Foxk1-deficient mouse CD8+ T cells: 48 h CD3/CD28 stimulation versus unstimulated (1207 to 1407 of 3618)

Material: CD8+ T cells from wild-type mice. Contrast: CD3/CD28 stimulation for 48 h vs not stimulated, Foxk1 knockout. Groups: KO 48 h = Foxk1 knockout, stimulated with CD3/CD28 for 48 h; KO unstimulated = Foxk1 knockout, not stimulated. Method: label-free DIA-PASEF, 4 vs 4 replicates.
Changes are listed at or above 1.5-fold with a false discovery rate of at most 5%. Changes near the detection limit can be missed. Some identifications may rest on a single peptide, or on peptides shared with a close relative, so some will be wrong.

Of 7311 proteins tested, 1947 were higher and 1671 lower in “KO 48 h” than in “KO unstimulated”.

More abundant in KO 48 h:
  Mcm3, DNA replication licensing factor MCM3	2.8x, q=8e-06
  Gpatch4, G patch domain-containing protein 4	2.8x, q=6e-05
  Ecpas, Proteasome adapter and scaffold protein ECM29	2.8x, q=1e-06
  Qsox2, Sulfhydryl oxidase 2	2.8x, q=7e-05
  Kdm4a, Lysine-specific demethylase 4A	2.8x, q=0.0003
  Itm2b, Integral membrane protein 2B	2.8x, q=4e-05
  Mpp7, MAGUK p55 subfamily member 7	2.8x, q=1e-05
  Naa40, N-alpha-acetyltransferase 40	2.8x, q=2e-06
  Mrpl35, Large ribosomal subunit protein bL35m	2.8x, q=7e-05
  Serinc1, Serine incorporator 1	2.8x, q=0.0007
  Kidins220, Kinase D-interacting substrate 220	2.7x, q=8e-05
  Rab23, RAB23, member RAS oncogene family	2.7x, q=0.0006
  Tigar, Fructose-2,6-bisphosphatase TIGAR	2.7x, q=2e-05
  Gprin3, G protein-regulated inducer of neurite outgrowth 3	2.7x, q=1e-05
  Strada, STE20-related kinase adapter protein alpha	2.7x, q=8e-05
  Pank3, Pantothenate kinase 3	2.7x, q=0.0006
  Tcf25, Ribosome quality control complex subunit TCF25	2.7x, q=7e-06
  Dus1l, tRNA-dihydrouridine(16/17) synthase [NAD(P)(+)]-like	2.7x, q=2e-05
  Tdp2, Tyrosyl-DNA phosphodiesterase 2	2.7x, q=2e-05
  Pelo, Protein pelota homolog	2.7x, q=8e-06
  Etnk1, Ethanolamine kinase 1	2.7x, q=5e-05
  Tstd2, Thiosulfate sulfurtransferase/rhodanese-like domain-containing protein 2	2.7x, q=0.0006
  Nabp2, SOSS complex subunit B1	2.7x, q=0.003
  Nmt2, Glycylpeptide N-tetradecanoyltransferase 2	2.7x, q=2e-06
  Gga2, ADP-ribosylation factor-binding protein GGA2	2.7x, q=0.0001
  Yars2, Tyrosine--tRNA ligase, mitochondrial	2.7x, q=1e-06
  Gigyf2, GRB10-interacting GYF protein 2	2.7x, q=9e-06
  Fbxo33, F-box only protein 33	2.7x, q=0.0003
  Dhx33, ATP-dependent RNA helicase DHX33	2.7x, q=1e-06
  Ksr1, Kinase suppressor of Ras 1	2.7x, q=4e-05
  Mcm7, DNA replication licensing factor MCM7	2.7x, q=9e-05
  Aimp2, Aminoacyl tRNA synthase complex-interacting multifunctional protein 2	2.7x, q=5e-06
  Cenpp, Centromere protein P	2.7x, q=0.03
  Pdp2, [Pyruvate dehydrogenase [acetyl-transferring]]-phosphatase 2, mitochondrial	2.7x, q=4e-06
  Atg2b, Autophagy-related protein 2 homolog B	2.7x, q=3e-06
  Rad51d, DNA repair protein RAD51 homolog 4	2.7x, q=0.002
  Cln3, Battenin	2.7x, q=0.006
  Usp33, Ubiquitin carboxyl-terminal hydrolase 33	2.7x, q=0.0002
  Spint2, Kunitz-type protease inhibitor 2	2.7x, q=0.001
  Zfp808, Zinc finger protein 808	2.7x, q=0.003
  Mcm8, DNA helicase MCM8	2.7x, q=0.0007
  Tysnd1, Peroxisomal leader peptide-processing protease	2.7x, q=0.006
  Amfr, E3 ubiquitin-protein ligase AMFR	2.7x, q=1e-06
  R3hcc1, R3H and coiled-coil domain-containing protein 1	2.7x, q=0.007
  Egr3, Early growth response protein 3	2.7x, q=0.002
  Nip7, 60S ribosome subunit biogenesis protein NIP7 homolog	2.7x, q=1e-05
  Tm2d2, TM2 domain-containing protein 2	2.7x, q=0.002
  Atrip, ATR-interacting protein	2.7x, q=0.001
  Pacc1, Proton-activated chloride channel	2.6x, q=0.0004
  Cluap1, Clusterin-associated protein 1	2.6x, q=0.003
  Naa50, N-alpha-acetyltransferase 50	2.6x, q=3e-06
  Lats1, Serine/threonine-protein kinase LATS1	2.6x, q=0.005
  Polrmt, DNA-directed RNA polymerase, mitochondrial	2.6x, q=0.001
  Maoa, Amine oxidase [flavin-containing] A	2.6x, q=3e-05
  Cad, Multifunctional protein CAD	2.6x, q=2e-06
  Ythdf2, YTH domain-containing family protein 2	2.6x, q=1e-06
  Ybx1, Y-box-binding protein 1	2.6x, q=0.0004
  Mynn, Myoneurin	2.6x, q=0.003
  Asb6, Ankyrin repeat and SOCS box protein 6	2.6x, q=0.0001
  Anapc16, Anaphase-promoting complex subunit 16	2.6x, q=0.009
  Acbd6, Acyl-CoA-binding domain-containing protein 6	2.6x, q=0.002
  Oat, Ornithine aminotransferase, mitochondrial	2.6x, q=2e-05
  Klf16, Krueppel-like factor 16	2.6x, q=0.002
  Eurl, Protein EURL homolog	2.6x, q=5e-05
  Mars2, Methionine--tRNA ligase, mitochondrial	2.6x, q=4e-05
  Fosl2, Fos-related antigen 2	2.6x, q=0.006
  Suv39h1, Histone-lysine N-methyltransferase SUV39H1	2.6x, q=4e-05
  Noc2l, Nucleolar complex protein 2 homolog	2.6x, q=9e-07
  Znf277, Zinc finger protein 277	2.6x, q=0.001
  Psme3, Proteasome activator complex subunit 3	2.6x, q=6e-06
  Jund, Transcription factor JunD	2.6x, q=2e-05
  Gart, Trifunctional purine biosynthetic protein adenosine-3	2.6x, q=2e-06
  Hras, GTPase HRas	2.6x, q=0.0007
  Tmem131l, Transmembrane protein 131-like	2.6x, q=0.0003
  Smyd3, Histone-lysine N-methyltransferase SMYD3	2.6x, q=2e-05
  Dalrd3, DALR anticodon-binding domain-containing protein 3	2.6x, q=0.008
  Glrx2, Glutaredoxin-2, mitochondrial	2.6x, q=4e-05
  Ddx3x, ATP-dependent RNA helicase DDX3X	2.6x, q=2e-06
  Polr1b, DNA-directed RNA polymerase I subunit RPA2	2.6x, q=1e-06
  Myo1c, Unconventional myosin-Ic	2.6x, q=8e-06
  Rabggtb, Geranylgeranyl transferase type-2 subunit beta	2.6x, q=1e-05
  Rps15, Small ribosomal subunit protein uS19	2.6x, q=0.0001
  Rps26, Small ribosomal subunit protein eS26	2.6x, q=0.003
  Slc39a6, Zinc transporter ZIP6	2.6x, q=0.007
  Cox10, Protoheme IX farnesyltransferase, mitochondrial	2.6x, q=0.0001
  Eif4g1, Eukaryotic translation initiation factor 4, gamma 1	2.5x, q=5e-06
  Ifi204, Interferon-activable protein 204	2.5x, q=0.01
  Ctps1, CTP synthase 1	2.5x, q=8e-06
  Gnl3l, Guanine nucleotide-binding protein-like 3-like protein	2.5x, q=1e-05
  Kpna3, Importin subunit alpha-4	2.5x, q=3e-06
  Jmjd6, Bifunctional arginine demethylase and lysyl-hydroxylase JMJD6	2.5x, q=3e-05
  Baz1a, Bromodomain adjacent to zinc finger domain 1A	2.5x, q=1e-06
  Rlim, E3 ubiquitin-protein ligase RLIM	2.5x, q=1e-05
  Pip5k1a, Phosphatidylinositol 4-phosphate 5-kinase type-1 alpha	2.5x, q=4e-05
  Asxl1, Polycomb group protein ASXL1	2.5x, q=0.001
  Gin1, Gypsy retrotransposon integrase-like protein 1	2.5x, q=0.01
  Gemin6, Gem-associated protein 6	2.5x, q=0.0002
  Nab2, NGFI-A-binding protein 2	2.5x, q=5e-06
  Lcmt2, tRNA wybutosine-synthesizing protein 4	2.5x, q=0.007
  Ttc17, Tetratricopeptide repeat protein 17	2.5x, q=0.03

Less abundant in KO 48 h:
  Ephx1, Epoxide hydrolase 1	2.7x, q=3e-05
  Nceh1, Neutral cholesterol ester hydrolase 1	2.7x, q=8e-06
  Gtpbp3, 5-taurinomethyluridine-[tRNA] synthase subunit GTPB3, mitochondrial	2.7x, q=1e-05
  Asrgl1, Isoaspartyl peptidase/L-asparaginase	2.7x, q=3e-06
  Dlgap4, Disks large-associated protein 4	2.7x, q=3e-05
  Tbxa2r, Thromboxane A2 receptor	2.7x, q=0.03
  Oxsm, 3-oxoacyl-[acyl-carrier-protein] synthase, mitochondrial	2.7x, q=3e-06
  Adprs, ADP-ribosylhydrolase ARH3	2.7x, q=2e-06
  Capn2, Calpain-2 catalytic subunit	2.7x, q=6e-07
  Nipsnap1, Protein NipSnap homolog 1	2.7x, q=0.001
  Pip4k2a, Phosphatidylinositol 5-phosphate 4-kinase type-2 alpha	2.7x, q=3e-06
  Smpdl3a, Cyclic GMP-AMP phosphodiesterase SMPDL3A	2.7x, q=0.002
  Rgs14, Regulator of G-protein signaling 14	2.7x, q=0.002
  Aldh1b1, Aldehyde dehydrogenase X, mitochondrial	2.7x, q=3e-06
  Galnt12, Polypeptide N-acetylgalactosaminyltransferase 12	2.7x, q=0.001
  Selenoo, Protein adenylyltransferase SelO, mitochondrial	2.7x, q=2e-05
  Samhd1, Deoxynucleoside triphosphate triphosphohydrolase SAMHD1	2.7x, q=7e-06
  Bin1, Bridging integrator 1	2.7x, q=1e-06
  As3mt, Arsenite methyltransferase	2.7x, q=7e-05
  Eml3, Echinoderm microtubule-associated protein-like 3	2.7x, q=3e-06
  Glo1, Lactoylglutathione lyase	2.7x, q=0.0001
  Hnrnpul2, Heterogeneous nuclear ribonucleoprotein U-like protein 2	2.7x, q=1e-06
  Bles03, UPF0696 protein C11orf68 homolog	2.7x, q=2e-05
  Pts, 6-pyruvoyl tetrahydrobiopterin synthase	2.7x, q=3e-06
  Sptan1, Spectrin alpha chain, non-erythrocytic 1	2.7x, q=1e-06
  Creb1, Cyclic AMP-responsive element-binding protein 1	2.7x, q=0.0001
  Gpsm3, G-protein-signaling modulator 3	2.7x, q=0.0009
  Galt, Galactose-1-phosphate uridylyltransferase	2.7x, q=1e-05
  Cast, Calpastatin	2.7x, q=1e-05
  Elk4, ETS domain-containing protein Elk-4	2.7x, q=0.001
  H2ac4/H2ac6/H2ac7/…, Histone H2A type 1-B	2.7x, q=0.05
  Elmo2, Engulfment and cell motility protein 2	2.7x, q=5e-06
  Park7, Parkinson disease protein 7 homolog	2.7x, q=2e-06
  Gstk1, Glutathione S-transferase kappa 1	2.7x, q=0.002
  Ncald, Neurocalcin-delta	2.6x, q=0.01
  Nudt18, 8-oxo-dGDP phosphatase NUDT18	2.6x, q=0.0002
  Nrf1, Nrf1 protein	2.6x, q=0.001
  Slc28a2, Sodium/nucleoside cotransporter 2	2.6x, q=3e-05
  Sirt7, NAD-dependent protein deacetylase sirtuin-7	2.6x, q=6e-06
  Ptgr2, Prostaglandin reductase 2	2.6x, q=0.003
  Fahd2a, Oxaloacetate tautomerase Fahd2a, mitochondrial	2.6x, q=3e-05
  Etfdh, Electron transfer flavoprotein-ubiquinone oxidoreductase, mitochondrial	2.6x, q=1e-06
  Ctbp1, C-terminal-binding protein 1	2.6x, q=8e-05
  Fmnl1, Formin-like protein 1	2.6x, q=9e-06
  Selenoh, Selenoprotein H	2.6x, q=5e-06
  Arhgef1, Rho guanine nucleotide exchange factor (GEF) 1	2.6x, q=1e-06
  Stk26, Serine/threonine-protein kinase 26	2.6x, q=0.001
  Mtpn, Myotrophin	2.6x, q=0.002
  Cd72, B-cell differentiation antigen CD72	2.6x, q=8e-05
  Rrad, GTP-binding protein RAD	2.6x, q=0.0001
  Ctps2, CTP synthase 2	2.6x, q=1e-06
  Cotl1, Coactosin-like protein	2.6x, q=0.0002
  Eci2, Enoyl-CoA delta isomerase 2	2.6x, q=3e-05
  Ivd, Isovaleryl-CoA dehydrogenase, mitochondrial	2.6x, q=0.0001
  Sike1, Suppressor of IKBKE 1	2.6x, q=0.0009
  Lax1, Lymphocyte transmembrane adapter 1	2.6x, q=0.006
  Scp2, Sterol carrier protein 2	2.6x, q=0.0001
  Sh3bp1, SH3 domain-binding protein 1	2.6x, q=2e-06
  Zcchc17, Zinc finger CCHC domain-containing protein 17	2.6x, q=4e-05
  Gatd3, Glutamine amidotransferase-like class 1 domain-containing protein 3, mitochondrial	2.6x, q=0.0007
  Wdr1, WD repeat-containing protein 1	2.6x, q=2e-05
  Dennd10, DENN domain-containing protein 10	2.6x, q=0.01
  Trim11, E3 ubiquitin-protein ligase TRIM11	2.6x, q=0.003
  Fech, Ferrochelatase, mitochondrial	2.6x, q=0.0001
  Lgals8, Galectin-8	2.6x, q=6e-05
  Cep128, Centrosomal protein of 128 kDa	2.6x, q=0.0002
  Dok2, Docking protein 2	2.6x, q=6e-06
  Hmga1, High mobility group protein HMG-I/HMG-Y	2.6x, q=0.0009
  Acad10, Acyl-CoA dehydrogenase family member 10	2.6x, q=0.0009
  Akr1b10, Aldo-keto reductase family 1, member B10 (aldose reductase)	2.6x, q=8e-06
  Sdr39u1, Epimerase family protein SDR39U1	2.6x, q=0.0002
  Rapgef6, Rap guanine nucleotide exchange factor (GEF) 6	2.6x, q=5e-06
  Ethe1, Persulfide dioxygenase ETHE1, mitochondrial	2.6x, q=3e-06
  Ctsd, Cathepsin D	2.6x, q=8e-05
  Hsd17b8, (3R)-3-hydroxyacyl-CoA dehydrogenase	2.6x, q=3e-05
  Hdgfl3, Hepatoma-derived growth factor-related protein 3	2.6x, q=7e-06
  Nhp2, H/ACA ribonucleoprotein complex subunit 2	2.6x, q=0.002
  Elf4, ETS-related transcription factor Elf-4	2.6x, q=0.004
  Cbx8, Chromobox protein homolog 8	2.6x, q=4e-05
  Ezh1, Histone-lysine N-methyltransferase EZH1	2.6x, q=0.007
  Crat, Carnitine O-acetyltransferase	2.5x, q=0.02
  Wdr13, WD repeat-containing protein 13	2.5x, q=0.007
  Rcsd1, CapZ-interacting protein	2.5x, q=0.0002
  Def6, Differentially expressed in FDCP 6	2.5x, q=8e-06
  Etfb, Electron transfer flavoprotein subunit beta	2.5x, q=0.002
  Uqcrfs1, Cytochrome b-c1 complex subunit Rieske, mitochondrial	2.5x, q=2e-05
  Mndal, Myeloid nuclear differentiation antigen like	2.5x, q=6e-06
  Cyth4, Cytohesin-4	2.5x, q=4e-06
  Ppa2, Inorganic pyrophosphatase 2, mitochondrial	2.5x, q=1e-05
  Dhrs7, Dehydrogenase/reductase SDR family member 7	2.5x, q=0.0004
  Lmnb1, Lamin-B1	2.5x, q=1e-05
  Ifi30, Gamma-interferon-inducible lysosomal thiol reductase	2.5x, q=5e-05
  Prkar1a, cAMP-dependent protein kinase type I-alpha regulatory subunit	2.5x, q=0.0002
  Rassf5, Ras association domain-containing protein 5	2.5x, q=9e-06
  Hadhb, Trifunctional enzyme subunit beta, mitochondrial	2.5x, q=8e-05
  Cdipt, CDP-diacylglycerol--inositol 3-phosphatidyltransferase	2.5x, q=5e-05
  Engase, Cytosolic endo-beta-N-acetylglucosaminidase	2.5x, q=2e-05
  Pmm2, Phosphomannomutase 2	2.5x, q=0.0003
  Q9CRC3, UPF0235 protein C15orf40 homolog	2.5x, q=2e-05
  Psmb10, Proteasome subunit beta type-10	2.5x, q=5e-06
  Naxd, ATP-dependent (S)-NAD(P)H-hydrate dehydratase	2.5x, q=0.001